Title: Leu-Ser

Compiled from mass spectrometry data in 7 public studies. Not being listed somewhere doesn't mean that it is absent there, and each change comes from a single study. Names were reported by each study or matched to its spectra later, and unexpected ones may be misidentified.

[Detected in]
blood serum (Homo sapiens); 1 study
A549 cells (Homo sapiens); 1 study
A549 cells (Homo sapiens with Rickettsia parkeri); 1 study
red blood cells (Homo sapiens); 1 study
cecal contents (Mus musculus); 1 study
cecal contents (Mus musculus with Eggerthella lenta); 1 study
large intestine contents (Mus musculus); 1 study
large intestine contents (Mus musculus with Eggerthella lenta); 1 study
small intestine contents (Mus musculus); 1 study
small intestine contents (Mus musculus with Eggerthella lenta); 1 study
feces (Mus musculus); 1 study
hippocampus (Rattus norvegicus); 1 study

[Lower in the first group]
compound 25 vs DMSO [magnet-purified trophozoite-stage Plasmodium falciparum 3D7-infected human red blood cells]: 2.1-fold (n=4)